Protein content of unirradiated primary human epidermal keratinocytes after 7 days in culture (rows 1–199 of 1194)

Normal human epidermal keratinocytes (NHEK) are primary skin cells grown in serum-free keratinocyte medium. These cells were mock-treated as controls for a UVA experiment and kept in culture for 7 days before whole-cell lysis.

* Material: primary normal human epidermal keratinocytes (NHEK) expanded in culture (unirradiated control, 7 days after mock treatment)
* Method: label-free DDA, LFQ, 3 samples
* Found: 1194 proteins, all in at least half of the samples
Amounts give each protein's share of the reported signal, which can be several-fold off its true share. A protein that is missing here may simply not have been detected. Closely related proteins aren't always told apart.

KRT6B (Keratin, type II cytoskeletal 6B): 12%; KRT14 (Keratin, type I cytoskeletal 14): 9.9%; KRT5 (Keratin, type II cytoskeletal 5): 7.6%; KRT6A (Keratin, type II cytoskeletal 6A): 5.7%; ACTG1 (Actin, cytoplasmic 2): 5.6%; ANXA2/ANXA2P2 (Annexin A2): 2.9%; SFN (14-3-3 protein sigma): 2.5%; GAPDH (Glyceraldehyde-3-phosphate dehydrogenase): 2.3%; KRT17 (Keratin, type I cytoskeletal 17): 2.1%; ACTC1/ACTA1/ACTA2/… (Actin, alpha cardiac muscle 1): 2.1%; HSPB1 (Heat shock protein beta-1): 1.8%; S100A11 (Protein S100-A11): 1.3%; LGALS7 (Galectin-7): 1.1%; S100A2 (Protein S100-A2): 1%; KRT16 (Keratin, type I cytoskeletal 16): 0.97%; TMSB4X (Thymosin beta-4): 0.96%; CFL1 (Cofilin-1): 0.86%; PKM (Pyruvate kinase PKM): 0.77%; YWHAZ (14-3-3 protein zeta/delta): 0.71%; GSTP1 (Glutathione S-transferase P): 0.67%; LDHA (L-lactate dehydrogenase A chain): 0.63%; EEF1A1/EEF1A1P5 (Elongation factor 1-alpha 1): 0.61%; ENO1 (Alpha-enolase): 0.55%; SERPINB5 (Serpin B5): 0.55%; CALM3/CALM2/CALM1 (Calmodulin-3): 0.44%; TUBB4B (Tubulin beta-4B chain): 0.39%; PPIA (Peptidyl-prolyl cis-trans isomerase A): 0.38%.
S100A10 (Protein S100-A10): 0.37%; ANXA1 (Annexin A1): 0.37%; KRT15 (Keratin, type I cytoskeletal 15): 0.36%; ALDOA (Fructose-bisphosphate aldolase A): 0.33%; PFN1 (Profilin-1): 0.33%; MYL6 (Myosin light polypeptide 6): 0.31%; TPI1 (Triosephosphate isomerase): 0.3%; TMSB10 (Thymosin beta-10): 0.29%; TUBA1A/TUBA3D/TUBA3C/… (Tubulin alpha-1A chain): 0.29%; LGALS1 (Galectin-1): 0.27%; SPRR1B (Cornifin-B): 0.25%; YWHAE (14-3-3 protein epsilon): 0.25%; S100A6 (Protein S100-A6): 0.25%; YWHAQ (14-3-3 protein theta): 0.24%; ACTN4 (Alpha-actinin-4): 0.24%; MYH9 (Myosin-9): 0.24%; TPM4 (Tropomyosin alpha-4 chain): 0.23%; MIF (Macrophage migration inhibitory factor): 0.23%; SH3BGRL3 (SH3 domain-binding glutamic acid-rich-like protein 3): 0.21%; PGK1 (Phosphoglycerate kinase 1): 0.21%; LAMA3 (Laminin subunit alpha-3): 0.21%; PRDX1 (Peroxiredoxin-1): 0.2%; GSN (Gelsolin): 0.2%; FLNB (Filamin-B): 0.2%; PYGB (Glycogen phosphorylase, brain form): 0.19%; LAMC2 (Laminin subunit gamma-2): 0.19%; PGAM1 (Phosphoglycerate mutase 1): 0.18%.
HSPA8 (Heat shock cognate 71 kDa protein): 0.17%; YWHAG (14-3-3 protein gamma): 0.17%; TXN (Thioredoxin): 0.17%; TAGLN2 (Transgelin-2): 0.17%; LAMB3 (Laminin subunit beta-3): 0.16%; CKMT1A (Creatine kinase U-type, mitochondrial): 0.16%; LMNA (Prelamin-A/C): 0.16%; TUBB8 (Tubulin beta-8 chain): 0.16%; MT2A/MT1M/MT1G (Metallothionein-2): 0.15%; PRDX5 (Peroxiredoxin-5, mitochondrial): 0.15%; VCP (Transitional endoplasmic reticulum ATPase): 0.15%; CTSB (Cathepsin B): 0.15%; TUBB2A (Tubulin beta-2A chain): 0.15%; YWHAB (14-3-3 protein beta/alpha): 0.15%; ANXA3 (Annexin A3): 0.15%; TUBB (Tubulin beta chain): 0.14%; ATP5F1B (ATP synthase F(1) complex subunit beta, mitochondrial): 0.14%; CAP1 (Adenylyl cyclase-associated protein 1): 0.14%; HSP90AB1 (Heat shock protein HSP 90-beta): 0.14%; MDH2 (Malate dehydrogenase, mitochondrial): 0.13%; FKBP1A (Peptidyl-prolyl cis-trans isomerase FKBP1A): 0.13%; TKT (Transketolase): 0.13%; MYL12A/MYL12B/MYL9 (Myosin regulatory light chain 12A): 0.13%; NME2 (Nucleoside diphosphate kinase B): 0.13%; AHNAK (Neuroblast differentiation-associated protein AHNAK): 0.12%; TUBA1B (Tubulin alpha-1B chain): 0.12%; MVP (Major vault protein): 0.12%.
MSN (Moesin): 0.12%; DSP (Desmoplakin): 0.12%; FLNA (Filamin-A): 0.12%; PLEC (Plectin): 0.12%; ACTN1 (Alpha-actinin-1): 0.12%; HSPD1 (60 kDa heat shock protein, mitochondrial): 0.12%; PDIA3 (Protein disulfide-isomerase A3): 0.11%; PEBP1 (Phosphatidylethanolamine-binding protein 1): 0.11%; PDLIM1 (PDZ and LIM domain protein 1): 0.11%; VIM (Vimentin): 0.11%; TUBA4A (Tubulin alpha-4A chain): 0.11%; SERPINB2 (Plasminogen activator inhibitor 2): 0.11%; EEF2 (Elongation factor 2): 0.11%; KRT19 (Keratin, type I cytoskeletal 19): 0.11%; S100A14 (Protein S100-A14): 0.1%; NDRG1 (Protein NDRG1): 0.1%; FSCN1 (Fascin): 0.099%; H2BC13/H2BC9/H2BC15/… (Histone H2B type 1-L): 0.099%; INS/INS-IGF2 (Insulin): 0.096%; IVL (Involucrin): 0.094%; S100A8 (Protein S100-A8): 0.094%; S100A9 (Protein S100-A9): 0.093%; SLC25A3 (Solute carrier family 25 member 3): 0.092%; HSPE1 (10 kDa heat shock protein, mitochondrial): 0.088%; EIF5A/EIF5AL1 (Eukaryotic translation initiation factor 5A-1): 0.084%; CLTC (Clathrin heavy chain 1): 0.083%; EZR (Ezrin): 0.081%.
H2AC18/H2AC11/H2AC14/… (Histone H2A type 2-A): 0.08%; CD9 (CD9 antigen): 0.079%; EIF4A1 (Eukaryotic initiation factor 4A-I): 0.079%; CAPNS1 (Calpain small subunit 1): 0.079%; RNH1 (Ribonuclease inhibitor): 0.079%; RPSA (Small ribosomal subunit protein uS2): 0.078%; ALDH1A3 (Retinaldehyde dehydrogenase 3): 0.078%; ATP5F1A (ATP synthase F(1) complex subunit alpha, mitochondrial): 0.077%; TXNDC17 (Thioredoxin domain-containing protein 17): 0.077%; SOD1 (Superoxide dismutase [Cu-Zn]): 0.076%; BASP1 (Brain acid soluble protein 1): 0.076%; LDHB (L-lactate dehydrogenase B chain): 0.075%; TUBA1C (Tubulin alpha-1C chain): 0.075%; FABP5 (Fatty acid-binding protein 5): 0.074%; VAT1 (Synaptic vesicle membrane protein VAT-1 homolog): 0.074%; HADHB (Trifunctional enzyme subunit beta, mitochondrial): 0.073%; HSPA5 (Endoplasmic reticulum chaperone BiP): 0.072%; AHCY (Adenosylhomocysteinase): 0.072%; HSP90AA1 (Heat shock protein HSP 90-alpha): 0.072%; THBS1 (Thrombospondin-1): 0.071%; P4HB (Protein disulfide-isomerase): 0.071%; MACF1 (Microtubule-actin cross-linking factor 1, isoforms 1/2/3/4/5): 0.071%; TPT1 (Translationally-controlled tumor protein): 0.071%; CALR (Calreticulin): 0.07%; CLIC1 (Chloride intracellular channel protein 1): 0.069%; RPL38 (Large ribosomal subunit protein eL38): 0.069%; HADHA (Trifunctional enzyme subunit alpha, mitochondrial): 0.068%.
PLS3 (Plastin-3): 0.068%; WDR1 (WD repeat-containing protein 1): 0.066%; CAPZB (F-actin-capping protein subunit beta): 0.066%; MYL3/MYL1 (Myosin light chain 3): 0.066%; RPLP1 (Large ribosomal subunit protein P1): 0.065%; DYNLL1 (Dynein light chain 1, cytoplasmic): 0.065%; HSP90B1 (Endoplasmin): 0.065%; ANXA5 (Annexin A5): 0.064%; CRYAB (Alpha-crystallin B chain): 0.062%; SET/SETSIP (Protein SET): 0.062%; CAST (Calpastatin): 0.062%; CAVIN1 (Caveolae-associated protein 1): 0.061%; KRT18 (Keratin, type I cytoskeletal 18): 0.061%; ARHGDIA (Rho GDP-dissociation inhibitor 1): 0.061%; PSMA5 (Proteasome subunit alpha type-5): 0.061%; LIMA1 (LIM domain and actin-binding protein 1): 0.06%; NPM1 (Nucleophosmin): 0.06%; DSTN (Destrin): 0.059%; RPL7 (Large ribosomal subunit protein uL30): 0.059%; PARK7 (Parkinson disease protein 7): 0.059%; ALDOC (Fructose-bisphosphate aldolase C): 0.058%; PAFAH1B2 (Platelet-activating factor acetylhydrolase IB subunit alpha2): 0.058%; GRN (Progranulin): 0.058%; UBA1 (Ubiquitin-like modifier-activating enzyme 1): 0.058%; EEF1G (Elongation factor 1-gamma): 0.057%; VDAC1 (Non-selective voltage-gated ion channel VDAC1): 0.057%; SLC25A5 (ADP/ATP translocase 2): 0.057%.
HINT1 (Adenosine 5'-monophosphoramidase HINT1): 0.056%; CD59 (CD59 glycoprotein): 0.056%; RTN4 (Reticulon-4): 0.056%; TPM3 (Tropomyosin alpha-3 chain): 0.055%; RPL22 (Large ribosomal subunit protein eL22): 0.055%; AHNAK2 (Protein AHNAK2): 0.055%; RPS17 (Small ribosomal subunit protein eS17): 0.055%; CAPN2 (Calpain-2 catalytic subunit): 0.054%; UGP2 (UTP--glucose-1-phosphate uridylyltransferase): 0.054%; HSPA1A/HSPA1B (Heat shock 70 kDa protein 1A): 0.054%; CCT2 (T-complex protein 1 subunit beta): 0.053%; ADIRF (Adipogenesis regulatory factor): 0.053%; NCL (Nucleolin): 0.053%; RPS8 (Small ribosomal subunit protein eS8): 0.052%; ATP5PO (ATP synthase peripheral stalk subunit OSCP, mitochondrial): 0.052%; GPI (Glucose-6-phosphate isomerase): 0.051%; PLIN3 (Perilipin-3): 0.051%; ANXA8 (Annexin A8): 0.051%; S100A16 (Protein S100-A16): 0.051%; LAMP1 (Lysosome-associated membrane glycoprotein 1): 0.051%; RAN (GTP-binding nuclear protein Ran): 0.051%; SQOR (Sulfide:quinone oxidoreductase, mitochondrial): 0.051%; PYGL (Glycogen phosphorylase, liver form): 0.051%; BCAP31 (B-cell receptor-associated protein 31): 0.05%; IL1RN (Interleukin-1 receptor antagonist protein): 0.05%; RPLP2 (Large ribosomal subunit protein P2): 0.049%; MAP4 (Microtubule-associated protein 4): 0.049%.
ETHE1 (Persulfide dioxygenase ETHE1, mitochondrial): 0.049%; AP2B1 (AP-2 complex subunit beta): 0.048%; PRDX3 (Thioredoxin-dependent peroxide reductase, mitochondrial): 0.047%; FASN (Fatty acid synthase): 0.047%; RPL10 (Large ribosomal subunit protein uL16): 0.047%; HNRNPA1/HNRNPA1L2 (Heterogeneous nuclear ribonucleoprotein A1): 0.047%; GSTO1 (Glutathione S-transferase omega-1): 0.047%; ACOT7 (Cytosolic acyl coenzyme A thioester hydrolase): 0.046%; KRT1 (Keratin, type II cytoskeletal 1): 0.046%; RPL6 (Large ribosomal subunit protein eL6): 0.046%.

Keratins dominate the top of the list: KRT6B, KRT14, KRT5, KRT6A, KRT17 and KRT16, the basal and activated keratinocyte keratins expected of proliferating epidermal cells in culture.